Os03g0143400 protein (Os03g0143400) in Oryza sativa

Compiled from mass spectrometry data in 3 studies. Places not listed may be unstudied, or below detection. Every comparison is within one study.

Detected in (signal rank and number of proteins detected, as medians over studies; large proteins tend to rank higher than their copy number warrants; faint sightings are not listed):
  cultured cells — #350 of 1900 (1 study)
  seed — #770 of 6000 (1 study)
  leaf — #1000 of 7700 (2 studies, 940 to 1000)

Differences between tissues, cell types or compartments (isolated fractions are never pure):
  Oryza sativa; seed vs leaf: 1.6x higher (n=3)